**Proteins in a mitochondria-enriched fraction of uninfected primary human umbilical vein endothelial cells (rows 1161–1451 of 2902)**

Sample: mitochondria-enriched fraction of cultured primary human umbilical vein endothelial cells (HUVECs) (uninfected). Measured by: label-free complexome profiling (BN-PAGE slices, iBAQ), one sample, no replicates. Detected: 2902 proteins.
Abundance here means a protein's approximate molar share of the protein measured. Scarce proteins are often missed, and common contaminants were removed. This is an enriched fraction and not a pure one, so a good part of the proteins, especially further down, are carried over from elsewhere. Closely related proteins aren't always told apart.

EGF domain-specific O-linked N-acetylglucosamine transferase (EOGT): 60 ppm, annotated in: endoplasmic reticulum; RNA-binding protein Raly (RALY): 60 ppm, annotated in: nucleus; Vesicle-associated membrane protein-associated protein B/C (VAPB): 60 ppm, annotated in: endoplasmic reticulum; Transmembrane emp24 domain-containing protein 3 (TMED3): 60 ppm, annotated in: endoplasmic reticulum and Golgi; Ubiquitin-conjugating enzyme E2 D3 (UBE2D3/UBE2D2): 59 ppm, annotated in: cell membrane and endosome membrane; Serpin B6 (SERPINB6): 59 ppm, annotated in: cytoplasm; Mitochondrial import inner membrane translocase subunit Tim22 (TIMM22): 59 ppm, annotated in: mitochondrion; Mitochondrial pyruvate carrier 2 (MPC2): 59 ppm, annotated in: mitochondrion; Mitochondrial import inner membrane translocase subunit TIM14 (DNAJC19): 59 ppm, annotated in: mitochondrion; CDGSH iron-sulfur domain-containing protein 2 (CISD2): 59 ppm, annotated in: endoplasmic reticulum and mitochondrion; Dynein light chain roadblock-type 1 (DYNLRB1/DYNLRB2): 59 ppm, annotated in: cytoplasm and cytoskeleton.
Peroxisomal acyl-coenzyme A oxidase 3 (ACOX3): 59 ppm, annotated in: peroxisome; FAD-dependent oxidoreductase domain-containing protein 1 (FOXRED1): 59 ppm, annotated in: mitochondrion; U1 small nuclear ribonucleoprotein A (SNRPA): 59 ppm, annotated in: nucleus; V-type proton ATPase subunit E 1 (ATP6V1E1): 59 ppm, annotated in: apical cell membrane and cytoplasmic vesicle; Zinc transporter 7 (SLC30A7): 58 ppm, annotated in: Golgi and cytoplasmic vesicle; Peroxisomal membrane protein PMP34 (SLC25A17): 58 ppm, annotated in: cytoplasm and peroxisome; RNA-splicing ligase RtcB homolog (RTCB): 58 ppm, annotated in: nucleus and cytoplasm; DNA replication licensing factor MCM3 (MCM3): 58 ppm, annotated in: nucleus and chromosome; Protein phosphatase 1G (PPM1G): 58 ppm, annotated in: cytoplasm and membrane; Protein FAM3C (FAM3C): 58 ppm, annotated in: secreted and cytoplasmic vesicle; Coronin-1C (CORO1C): 58 ppm, annotated in: cell membrane and cell projection.
ER membrane protein complex subunit 5 (MMGT1): 58 ppm, annotated in: endoplasmic reticulum and Golgi; NADH-ubiquinone oxidoreductase chain 1 (MT-ND1): 58 ppm, annotated in: mitochondrion; Methylmalonate-semialdehyde/malonate-semialdehyde dehydrogenase [acylating], mitochondrial (ALDH6A1): 58 ppm, annotated in: mitochondrion; Multimerin-2 (MMRN2): 57 ppm, annotated in: secreted and extracellular space; Eukaryotic translation initiation factor 2 subunit 1 (EIF2S1): 57 ppm, annotated in: cytoplasm and stress granule; Isopentenyl-diphosphate Delta-isomerase 1 (IDI1): 57 ppm, annotated in: peroxisome; Eukaryotic translation initiation factor 3 subunit K (EIF3K): 57 ppm, annotated in: nucleus and cytoplasm; Very long chain fatty acid elongase 1 (ELOVL1): 57 ppm, annotated in: endoplasmic reticulum; 2',5'-phosphodiesterase 12 (PDE12): 57 ppm, annotated in: mitochondrion; Splicing factor 3B subunit 1 (SF3B1): 57 ppm, annotated in: nucleus; Phospholipid scramblase 4 (PLSCR4): 57 ppm, annotated in: cell membrane and nucleus.
Microtubule-associated protein 1 light chain 3 beta (MAP1LC3B/MAP1LC3B2/MAP1LC3A): 57 ppm, annotated in: cytoplasmic vesicle and autophagosome membrane; Alanine--tRNA ligase, mitochondrial (AARS2): 57 ppm, annotated in: mitochondrion; Isocitrate dehydrogenase [NADP] cytoplasmic (IDH1): 57 ppm, annotated in: cytoplasm and cytosol; Calcium load-activated calcium channel (TMCO1): 56 ppm, annotated in: endoplasmic reticulum and Golgi; DNA replication licensing factor MCM5 (MCM5): 56 ppm, annotated in: nucleus and chromosome; Lipid droplet-associated hydrolase (LDAH): 56 ppm, annotated in: lipid droplet and endoplasmic reticulum; 3-keto-steroid reductase/17-beta-hydroxysteroid dehydrogenase 7 (HSD17B7): 56 ppm, annotated in: endoplasmic reticulum; CD166 antigen (ALCAM): 56 ppm, annotated in: cell membrane and cell projection; Dihydropteridine reductase (QDPR): 56 ppm; Dihydropyrimidinase-related protein 3 (DPYSL3): 55 ppm, annotated in: cytoplasm and cell projection; Metal cation symporter ZIP14 (SLC39A14): 55 ppm, annotated in: cell membrane and apical cell membrane.
ER membrane protein complex subunit 2 (EMC2): 55 ppm, annotated in: endoplasmic reticulum; 26S proteasome non-ATPase regulatory subunit 4 (PSMD4): 55 ppm; ATP-dependent RNA helicase DHX15 (DHX15): 55 ppm, annotated in: nucleus and nucleolus; Transportin-1 (TNPO1): 55 ppm, annotated in: cytoplasm and nucleus; 26S proteasome non-ATPase regulatory subunit 1 (PSMD1): 55 ppm; Eukaryotic translation initiation factor 6 (EIF6): 55 ppm, annotated in: cytoplasm and nucleus; Large ribosomal subunit protein mL66 (MRPS18A): 55 ppm, annotated in: mitochondrion; Evolutionarily conserved signaling intermediate in Toll pathway, mitochondrial (ECSIT): 55 ppm, annotated in: cytoplasm and nucleus; NADP-dependent malic enzyme, mitochondrial (ME3): 55 ppm, annotated in: mitochondrion; Peroxisomal biogenesis factor 3 (PEX3): 55 ppm, annotated in: peroxisome; Sorting and assembly machinery component 50 homolog (SAMM50): 55 ppm, annotated in: mitochondrion and cytoplasm.
Golgi-associated plant pathogenesis-related protein 1 (GLIPR2): 55 ppm, annotated in: Golgi; Deoxyribonuclease-1-like 1 (DNASE1L1): 54 ppm, annotated in: endoplasmic reticulum; Replication protein A 32 kDa subunit (RPA2): 54 ppm, annotated in: nucleus and pml body; Destrin (DSTN): 54 ppm; Ubiquitin-conjugating enzyme E2 K (UBE2K): 54 ppm, annotated in: cytoplasm; D-3-phosphoglycerate dehydrogenase (PHGDH): 54 ppm; Glutamine--tRNA ligase (QARS1): 54 ppm, annotated in: cytoplasm and cytosol; Aldehyde dehydrogenase family 3 member A2 (ALDH3A2): 54 ppm, annotated in: microsome membrane and endoplasmic reticulum; Cyclin-Y-like protein 1 (CCNYL1): 54 ppm, annotated in: cell membrane; Eukaryotic initiation factor 4A-II (EIF4A2): 54 ppm; ATP-dependent clpX-like chaperone, mitochondrial (CLPX): 54 ppm, annotated in: mitochondrion.
Protein SCO1 homolog, mitochondrial (SCO1): 54 ppm, annotated in: mitochondrion; Retinoic acid-induced protein 3 (GPRC5A): 54 ppm, annotated in: cell membrane and cytoplasmic vesicle membrane; NADH dehydrogenase [ubiquinone] 1 alpha subcomplex assembly factor 4 (NDUFAF4): 54 ppm, annotated in: mitochondrion and membrane; Bifunctional glutamate/proline--tRNA ligase (EPRS1): 53 ppm, annotated in: cytoplasm and cytosol; GDH/6PGL endoplasmic bifunctional protein (H6PD): 53 ppm, annotated in: endoplasmic reticulum; Transcription factor p65 (RELA): 53 ppm, annotated in: nucleus and cytoplasm; Apoptosis inhibitor 5 (API5): 53 ppm, annotated in: nucleus and cytoplasm; Eukaryotic translation initiation factor 5 (EIF5): 52 ppm, annotated in: cytoplasm; HLA class I histocompatibility antigen, C alpha chain (HLA-C): 52 ppm, annotated in: cell membrane and endoplasmic reticulum; Polyadenylate-binding protein 2 (PABPN1): 52 ppm, annotated in: nucleus and cytoplasm; Acyl-coenzyme A thioesterase 1 (ACOT1/ACOT2): 52 ppm, annotated in: cytoplasm and cytosol.
DNA replication licensing factor MCM6 (MCM6): 52 ppm, annotated in: nucleus and chromosome; 2-hydroxyacyl-CoA lyase 2 (ILVBL): 52 ppm, annotated in: endoplasmic reticulum; Prenylcysteine oxidase 1-like (PCYOX1L): 52 ppm, annotated in: secreted; Complex I intermediate-associated protein 30, mitochondrial (NDUFAF1): 52 ppm, annotated in: mitochondrion; Transketolase (TKT): 51 ppm; Ribosomal L1 domain-containing protein 1 (RSL1D1): 51 ppm, annotated in: nucleus and nucleolus; Cytoplasmic dynein 1 heavy chain 1 (DYNC1H1): 51 ppm, annotated in: cytoplasm and cytoskeleton; 1-acyl-sn-glycerol-3-phosphate acyltransferase gamma (AGPAT3): 51 ppm, annotated in: endoplasmic reticulum and nucleus; Ubiquinone biosynthesis protein COQ9, mitochondrial (COQ9): 51 ppm, annotated in: mitochondrion; Protein transport protein Sec23A (SEC23A): 51 ppm, annotated in: cytoplasmic vesicle and copii-coated vesicle membrane; Mitochondrial glutathione transporter SLC25A40 (SLC25A40): 51 ppm, annotated in: mitochondrion.
Small ribosomal subunit protein uS19 (RPS15): 51 ppm, annotated in: cytoplasm; Armadillo repeat-containing protein 10 (ARMC10): 51 ppm, annotated in: endoplasmic reticulum and mitochondrion; Bifunctional methylenetetrahydrofolate dehydrogenase/cyclohydrolase, mitochondrial (MTHFD2): 51 ppm, annotated in: mitochondrion; Reactive oxygen species modulator 1 (ROMO1): 50 ppm, annotated in: mitochondrion; MICOS complex subunit MIC25 (CHCHD6): 50 ppm, annotated in: mitochondrion; Mannosyl-oligosaccharide glucosidase (MOGS): 50 ppm, annotated in: endoplasmic reticulum; Thioredoxin reductase 1, cytoplasmic (TXNRD1): 50 ppm, annotated in: cytoplasm and nucleus; Calcium homeostasis modulator protein 5 (CALHM5): 50 ppm, annotated in: membrane; Testis-expressed protein 264 (TEX264): 50 ppm, annotated in: endoplasmic reticulum and cytoplasmic vesicle; DnaJ homolog subfamily B member 4 (DNAJB4): 50 ppm, annotated in: cytoplasm and cell membrane; Retinal dehydrogenase 2 (ALDH1A2): 50 ppm, annotated in: cytoplasm.
Tumor-associated calcium signal transducer 2 (TACSTD2): 49 ppm, annotated in: membrane; Basement membrane-specific heparan sulfate proteoglycan core protein (HSPG2): 49 ppm, annotated in: secreted and extracellular space; Coactosin-like protein (COTL1): 49 ppm, annotated in: cytoplasm and cytoskeleton; Catenin delta-1 (CTNND1): 49 ppm, annotated in: cell junction and adherens junction; Ubiquitin carboxyl-terminal hydrolase 5 (USP5): 49 ppm, annotated in: cytoplasm and stress granule; Protein PRRC2C (PRRC2C): 49 ppm, annotated in: cytoplasm and stress granule; COP9 signalosome complex subunit 6 (COPS6): 49 ppm, annotated in: nucleus and cytoplasm; V-type proton ATPase subunit B, brain isoform (ATP6V1B2): 49 ppm, annotated in: apical cell membrane and melanosome; Probable ATP-dependent RNA helicase DDX17 (DDX17): 49 ppm, annotated in: nucleus and nucleolus; Small ribosomal subunit protein uS12m (MRPS12): 49 ppm, annotated in: mitochondrion; Leucine--tRNA ligase, cytoplasmic (LARS1): 49 ppm, annotated in: cytoplasm.
Translocation protein SEC63 homolog (SEC63): 49 ppm, annotated in: endoplasmic reticulum; 3-beta-hydroxysteroid-Delta(8),Delta(7)-isomerase (EBP): 49 ppm, annotated in: endoplasmic reticulum and nucleus; Small nuclear ribonucleoprotein-associated protein N (SNRPN/SNRPB): 48 ppm, annotated in: nucleus; ADP-ribosylation factor-like protein 2 (ARL2): 48 ppm, annotated in: mitochondrion and cytoplasm; N-acetyl-D-glucosamine kinase (NAGK): 48 ppm; Galectin-3 (LGALS3): 48 ppm, annotated in: cytoplasm and nucleus; MARCKS-related protein (MARCKSL1): 48 ppm, annotated in: cytoplasm and cytoskeleton; Multimerin-1 (MMRN1): 48 ppm, annotated in: secreted; Thiol S-methyltransferase TMT1A (TMT1A): 48 ppm, annotated in: lipid droplet and endoplasmic reticulum; Programmed cell death protein 6 (PDCD6): 48 ppm, annotated in: endoplasmic reticulum and cytoplasmic vesicle; Nucleoside diphosphate kinase, mitochondrial (NME4): 48 ppm, annotated in: mitochondrion.
E3 ubiquitin-protein ligase TRIM4 (TRIM4): 47 ppm, annotated in: cytoplasm; Isoleucine--tRNA ligase, cytoplasmic (IARS1): 47 ppm, annotated in: cytoplasm and cytosol; rRNA 2'-O-methyltransferase fibrillarin (FBL): 47 ppm, annotated in: nucleus and nucleolus; Proteasome subunit beta type-8 (PSMB8): 47 ppm, annotated in: cytoplasm and nucleus; Protein NipSnap homolog 3A (NIPSNAP3A): 47 ppm, annotated in: cytoplasm and cytosol; Tetraspanin-14 (TSPAN14): 47 ppm, annotated in: cell membrane; Large ribosomal subunit protein mL64 (GADD45GIP1): 47 ppm, annotated in: mitochondrion and nucleus; Small ribosomal subunit protein uS14 (RPS29): 46 ppm, annotated in: cytoplasm and cytosol; Histone H2A.V (H2AZ2/H2AZ1): 46 ppm, annotated in: nucleus and chromosome; ATP-binding cassette sub-family E member 1 (ABCE1): 46 ppm, annotated in: cytoplasm and mitochondrion; Lysosomal acid phosphatase (ACP2): 46 ppm, annotated in: lysosome.
Type-1 angiotensin II receptor-associated protein (AGTRAP): 46 ppm, annotated in: endoplasmic reticulum and Golgi; CDP-diacylglycerol--inositol 3-phosphatidyltransferase (CDIPT): 46 ppm, annotated in: endoplasmic reticulum and cell membrane; High affinity cationic amino acid transporter 1 (SLC7A1): 46 ppm, annotated in: cell membrane; NADH-ubiquinone oxidoreductase chain 4 (MT-ND4): 46 ppm, annotated in: mitochondrion; m7GpppX diphosphatase (DCPS): 46 ppm, annotated in: cytoplasm and nucleus; Cold-inducible RNA-binding protein (CIRBP): 46 ppm, annotated in: nucleus and nucleoplasm; Adenosine 3'-phospho 5'-phosphosulfate transporter 1 (SLC35B2): 46 ppm, annotated in: Golgi; Laminin subunit alpha-4 (LAMA4): 46 ppm, annotated in: secreted and extracellular space; Calpain-2 catalytic subunit (CAPN2): 46 ppm, annotated in: cytoplasm and cell membrane; NAD(P)H-hydrate epimerase (NAXE): 46 ppm, annotated in: mitochondrion and secreted; 3-ketodihydrosphingosine reductase (KDSR): 46 ppm, annotated in: endoplasmic reticulum.
Phenylalanine--tRNA ligase alpha subunit (FARSA): 46 ppm, annotated in: cytoplasm; Large ribosomal subunit protein eL43 (RPL37A/RPL37AP8): 46 ppm, annotated in: cytoplasm; Complement decay-accelerating factor (CD55): 45 ppm, annotated in: cell membrane and secreted; Epoxide hydrolase 1 (EPHX1): 45 ppm, annotated in: microsome membrane and endoplasmic reticulum; Guanine nucleotide-binding protein G(s) subunit alpha isoforms XLas (GNAS): 45 ppm, annotated in: cell membrane and apical cell membrane; SUMO-activating enzyme subunit 1 (SAE1): 45 ppm, annotated in: nucleus; Syntaxin-binding protein 3 (STXBP3): 45 ppm, annotated in: cytoplasm and cytosol; Ras-related protein Rab-5B (RAB5B): 45 ppm, annotated in: cell membrane and early endosome membrane; Kinesin-1 heavy chain (KIF5B): 45 ppm, annotated in: cytoplasm and cytoskeleton; Large ribosomal subunit protein uL29m (MRPL47): 45 ppm, annotated in: mitochondrion; Coatomer subunit delta (ARCN1): 45 ppm, annotated in: cytoplasm and Golgi.
Ectonucleoside triphosphate diphosphohydrolase 1 (ENTPD1): 45 ppm, annotated in: membrane and caveola; Formylglycine-generating enzyme (SUMF1): 45 ppm, annotated in: endoplasmic reticulum; Vitamin K epoxide reductase complex subunit 1-like protein 1 (VKORC1L1): 44 ppm, annotated in: endoplasmic reticulum; Signal recognition particle 9 kDa protein (SRP9): 44 ppm, annotated in: cytoplasm; GMP synthase [glutamine-hydrolyzing] (GMPS): 44 ppm, annotated in: cytoplasm and cytosol; Twinfilin-2 (TWF2): 44 ppm, annotated in: cytoplasm and cytoskeleton; Annexin A7 (ANXA7): 44 ppm; Non-POU domain-containing octamer-binding protein (NONO): 44 ppm, annotated in: nucleus and nucleolus; Eukaryotic translation elongation factor 1 epsilon-1 (EEF1E1): 44 ppm, annotated in: cytoplasm and cytosol; Carboxypeptidase D (CPD): 44 ppm, annotated in: cell membrane; Small COPII coat GTPase SAR1A (SAR1A): 44 ppm, annotated in: endoplasmic reticulum and Golgi.
Ras-related protein Rab-34 (RAB34): 44 ppm, annotated in: cytoplasm and Golgi; COP9 signalosome complex subunit 2 (COPS2): 44 ppm, annotated in: cytoplasm and nucleus; Heme-binding protein 2 (HEBP2): 44 ppm, annotated in: cytoplasm and mitochondrion; 1,4-alpha-glucan-branching enzyme (GBE1): 44 ppm; Bcl-2-like protein 1 (BCL2L1): 44 ppm, annotated in: mitochondrion and cytoplasmic vesicle; Choline transporter-like protein 1 (SLC44A1): 44 ppm, annotated in: cell membrane and mitochondrion; Protein S100-A9 (S100A9): 44 ppm, annotated in: secreted and cytoplasm; Vacuolar protein sorting-associated protein 29 (VPS29): 44 ppm, annotated in: cytoplasm and membrane; Insulin-like growth factor 2 mRNA-binding protein 3 (IGF2BP3): 44 ppm, annotated in: nucleus and cytoplasm; Cytoplasmic dynein 1 intermediate chain 2 (DYNC1I2): 44 ppm, annotated in: cytoplasm and cytoskeleton; Small ribosomal subunit protein mS37 (CHCHD1): 44 ppm, annotated in: mitochondrion and nucleus.
Cyclin-dependent kinase 1 (CDK1/CDK2/CDK3): 43 ppm, annotated in: nucleus and cytoplasm; Ephrin type-A receptor 2 (EPHA2): 43 ppm, annotated in: cell membrane and cell projection; Protein MIX23 (MIX23): 43 ppm; Disintegrin and metalloproteinase domain-containing protein 15 (ADAM15): 43 ppm, annotated in: endomembrane system and cell junction; Inactive C-alpha-formylglycine-generating enzyme 2 (SUMF2): 43 ppm, annotated in: endoplasmic reticulum; Protein NipSnap homolog 2 (NIPSNAP2): 43 ppm, annotated in: mitochondrion; Histone acetyltransferase type B catalytic subunit (HAT1): 43 ppm, annotated in: nucleus and mitochondrion; Transmembrane and ubiquitin-like domain-containing protein 1 (TMUB1): 43 ppm, annotated in: membrane and postsynaptic cell membrane; Pyruvate dehydrogenase phosphatase regulatory subunit, mitochondrial (PDPR): 42 ppm, annotated in: mitochondrion; Beta-hexosaminidase subunit beta (HEXB): 42 ppm, annotated in: lysosome and cytoplasmic vesicle; PDZ and LIM domain protein 1 (PDLIM1): 42 ppm, annotated in: cytoplasm and cytoskeleton.
Ubiquitin thioesterase OTUB1 (OTUB1): 42 ppm, annotated in: cytoplasm; Protein-L-isoaspartate(D-aspartate) O-methyltransferase (PCMT1): 42 ppm, annotated in: cytoplasm and cytosol; Coatomer subunit beta (COPB1): 42 ppm, annotated in: cytoplasm and Golgi; Frataxin, mitochondrial (FXN): 42 ppm, annotated in: mitochondrion and cytoplasm; Osteoclast-stimulating factor 1 (OSTF1): 41 ppm, annotated in: cytoplasm; DDRGK domain-containing protein 1 (DDRGK1): 41 ppm, annotated in: endoplasmic reticulum; Guanine nucleotide-binding protein G(I)/G(S)/G(O) subunit gamma-11 (GNG11): 41 ppm, annotated in: cell membrane; Prefoldin subunit 4 (PFDN4): 41 ppm, annotated in: nucleus and cytoplasm; Leucine--tRNA ligase, mitochondrial (LARS2): 41 ppm, annotated in: mitochondrion; Biliverdin reductase A (BLVRA): 41 ppm, annotated in: cytoplasm and cytosol; Cytochrome b-245 chaperone 1 (CYBC1): 41 ppm, annotated in: endoplasmic reticulum.
Arginase-2, mitochondrial (ARG2): 41 ppm, annotated in: mitochondrion; Importin subunit alpha-3 (KPNA4): 41 ppm, annotated in: cytoplasm and nucleus; Dipeptidyl peptidase 3 (DPP3): 41 ppm, annotated in: cytoplasm and cytosol; Importin-5 (IPO5): 41 ppm, annotated in: cytoplasm and nucleus; Peptidyl-prolyl cis-trans isomerase FKBP5 (FKBP5): 41 ppm, annotated in: cytoplasm and nucleus; Large ribosomal subunit protein bL33m (MRPL33): 41 ppm, annotated in: mitochondrion; Choline transporter-like protein 2 (SLC44A2): 41 ppm, annotated in: cell membrane and mitochondrion; Anoctamin-6 (ANO6): 40 ppm, annotated in: cell membrane; Mitochondrial fission factor (MFF): 40 ppm, annotated in: mitochondrion and peroxisome; ATP-dependent zinc metalloprotease YME1L1 (YME1L1): 40 ppm, annotated in: mitochondrion; Eukaryotic translation initiation factor 3 subunit C (EIF3C/EIF3CL): 40 ppm, annotated in: cytoplasm.
5'-nucleotidase domain-containing protein 2 (NT5DC2): 40 ppm, annotated in: cytoplasm; Bcl-2-like protein 12 (BCL2L12): 40 ppm; Glutathione peroxidase 1 (GPX1): 40 ppm, annotated in: cytoplasm and mitochondrion; WD repeat and FYVE domain-containing protein 1 (WDFY1): 40 ppm, annotated in: early endosome; Cyclin-Y (CCNY): 40 ppm, annotated in: cell membrane and nucleus; Elongin-B (ELOB): 40 ppm, annotated in: nucleus; Adenine phosphoribosyltransferase (APRT): 40 ppm, annotated in: cytoplasm; COP9 signalosome complex subunit 1 (GPS1): 40 ppm, annotated in: cytoplasm and nucleus; Coatomer subunit alpha (COPA): 40 ppm, annotated in: cytoplasm and Golgi; Eukaryotic translation initiation factor 4 gamma 1 (EIF4G1): 40 ppm, annotated in: cytoplasm and nucleus; Protein XRP2 (RP2): 39 ppm, annotated in: cell membrane and cell projection.
Sulfite oxidase, mitochondrial (SUOX): 39 ppm, annotated in: mitochondrion; Alpha-2-macroglobulin receptor-associated protein (LRPAP1): 39 ppm, annotated in: rough endoplasmic reticulum lumen and endoplasmic reticulum; Putative heat shock protein HSP 90-beta 2 (HSP90AB2P): 39 ppm, annotated in: cytoplasm; 5'-3' exonuclease PLD3 (PLD3): 39 ppm, annotated in: endoplasmic reticulum and lysosome; Protein cholesin (CHLSN): 39 ppm, annotated in: secreted; Heterochromatin protein 1-binding protein 3 (HP1BP3): 39 ppm, annotated in: nucleus and chromosome; Ragulator complex protein LAMTOR3 (LAMTOR3): 39 ppm, annotated in: late endosome membrane; ATP-binding cassette sub-family D member 3 (ABCD3): 39 ppm, annotated in: peroxisome; Succinate dehydrogenase cytochrome b560 subunit, mitochondrial (SDHC): 39 ppm, annotated in: mitochondrion; Calcium uniporter regulatory subunit MCUb, mitochondrial (MCUB): 39 ppm, annotated in: mitochondrion; COP9 signalosome complex subunit 7a (COPS7A): 38 ppm, annotated in: cytoplasm and nucleus.
Annexin A3 (ANXA3): 38 ppm; Matrin-3 (MATR3): 38 ppm, annotated in: nucleus; Importin-7 (IPO7): 38 ppm, annotated in: cytoplasm and nucleus; Transforming protein RhoA (RHOA): 38 ppm, annotated in: cell membrane and cytoplasm; Phosphatidylinositol transfer protein beta isoform (PITPNB): 38 ppm, annotated in: Golgi and endoplasmic reticulum; Polypeptide N-acetylgalactosaminyltransferase 2 (GALNT2): 38 ppm, annotated in: Golgi and secreted; COP9 signalosome complex subunit 3 (COPS3): 38 ppm, annotated in: cytoplasm and nucleus; Protein spinster homolog 1 (SPNS1): 38 ppm, annotated in: lysosome and mitochondrion; Methylmalonyl-CoA mutase, mitochondrial (MMUT): 38 ppm, annotated in: mitochondrion and cytoplasm; Deoxyuridine 5'-triphosphate nucleotidohydrolase, mitochondrial (DUT): 38 ppm, annotated in: nucleus and mitochondrion; Ufm1-specific protease 2 (UFSP2): 37 ppm, annotated in: endoplasmic reticulum and cytoplasm.
cAMP-dependent protein kinase type II-alpha regulatory subunit (PRKAR2A): 37 ppm, annotated in: cytoplasm and cell membrane; Ras-related protein Rap-2c (RAP2C): 37 ppm, annotated in: cytoplasm and recycling endosome membrane; Torsin-1A (TOR1A): 37 ppm, annotated in: endoplasmic reticulum and nucleus; Eukaryotic translation initiation factor 3 subunit H (EIF3H): 37 ppm, annotated in: cytoplasm; Peroxisomal acyl-coenzyme A oxidase 1 (ACOX1): 37 ppm, annotated in: peroxisome; Protein NipSnap homolog 1 (NIPSNAP1): 37 ppm, annotated in: mitochondrion; DNA replication licensing factor MCM7 (MCM7): 37 ppm, annotated in: nucleus and chromosome; Large ribosomal subunit protein uL3m (MRPL3): 37 ppm, annotated in: mitochondrion; Prostaglandin G/H synthase 1 (PTGS1): 37 ppm, annotated in: microsome membrane and endoplasmic reticulum; Glycerophosphodiester phosphodiesterase 1 (GDE1): 37 ppm, annotated in: cell membrane and cytoplasmic vesicle membrane; Calpain-1 catalytic subunit (CAPN1): 37 ppm, annotated in: cytoplasm and cell membrane.
NEDD8-activating enzyme E1 catalytic subunit (UBA3): 37 ppm; Medium-chain acyl-CoA ligase ACSF2, mitochondrial (ACSF2): 37 ppm, annotated in: mitochondrion; Methylcrotonoyl-CoA carboxylase beta chain, mitochondrial (MCCC2): 36 ppm, annotated in: mitochondrion; Endoplasmic reticulum-Golgi intermediate compartment protein 2 (ERGIC2): 36 ppm, annotated in: endoplasmic reticulum and Golgi; Heme A synthase COX15 (COX15): 36 ppm, annotated in: mitochondrion; Acyl-protein thioesterase 1 (LYPLA1): 36 ppm, annotated in: cytoplasm and cell membrane; Vesicle-associated membrane protein-associated protein A (VAPA): 36 ppm, annotated in: endoplasmic reticulum and cell membrane; Mitochondrial disaggregase (CLPB): 36 ppm, annotated in: mitochondrion; Lamina-associated polypeptide 2, isoforms beta/gamma (TMPO): 36 ppm, annotated in: nucleus and cytoplasm; Programmed cell death protein 5 (PDCD5): 36 ppm; Etoposide-induced protein 2.4 homolog (EI24): 36 ppm, annotated in: nucleus and cytoplasm.
Dynactin subunit 1 (DCTN1): 36 ppm, annotated in: cytoplasm and cytoskeleton; Receptor-type tyrosine-protein phosphatase beta (PTPRB): 36 ppm, annotated in: membrane; ATP-dependent RNA helicase DDX3X (DDX3X): 36 ppm, annotated in: cell membrane and nucleus; Voltage-dependent calcium channel subunit alpha-2/delta-1 (CACNA2D1): 36 ppm, annotated in: membrane and cell membrane; Dynactin subunit 3 (DCTN3): 36 ppm, annotated in: cytoplasm and cytoskeleton; Transformer-2 protein homolog beta (TRA2B): 36 ppm, annotated in: nucleus; Acetyl-coenzyme A transporter 1 (SLC33A1): 36 ppm, annotated in: endoplasmic reticulum; Splicing factor 3A subunit 1 (SF3A1): 36 ppm, annotated in: nucleus; Radixin (RDX): 35 ppm, annotated in: cell membrane and cytoplasm; UTP--glucose-1-phosphate uridylyltransferase (UGP2): 35 ppm, annotated in: cytoplasm; Eukaryotic initiation factor 4A-III (EIF4A3): 35 ppm, annotated in: nucleus and cytoplasm.
Gamma-soluble NSF attachment protein (NAPG): 35 ppm, annotated in: membrane and Golgi; Immunoglobulin J chain (JCHAIN): 35 ppm, annotated in: secreted; Latexin (LXN): 35 ppm, annotated in: cytoplasm; KH domain-containing RNA-binding protein QKI (QKI): 35 ppm, annotated in: nucleus and cytoplasm; Ezrin (EZR): 35 ppm, annotated in: apical cell membrane and cell projection; Glutamine amidotransferase-like class 1 domain-containing protein 3, mitochondrial (GATD3): 35 ppm, annotated in: mitochondrion; AP-2 complex subunit beta (AP2B1): 35 ppm, annotated in: cell membrane and membrane; ADP-ribosylation factor-like protein 1 (ARL1): 35 ppm, annotated in: Golgi and membrane; Prolyl 4-hydroxylase subunit alpha-2 (P4HA2): 35 ppm, annotated in: endoplasmic reticulum; HBV PreS1-transactivated protein 1 (MXRA7): 35 ppm; Stromal cell-derived factor 2-like protein 1 (SDF2L1): 35 ppm, annotated in: endoplasmic reticulum.
Mitochondrial potassium channel (CCDC51): 35 ppm, annotated in: mitochondrion; Ras-related protein Rab-13 (RAB13): 35 ppm, annotated in: cell membrane and cytoplasmic vesicle membrane; Mitochondrial basic amino acids transporter (SLC25A29): 35 ppm, annotated in: mitochondrion; Heterogeneous nuclear ribonucleoprotein U-like protein 2 (HNRNPUL2): 35 ppm, annotated in: nucleus; Adhesion G protein-coupled receptor L4 (ADGRL4): 34 ppm, annotated in: cell membrane.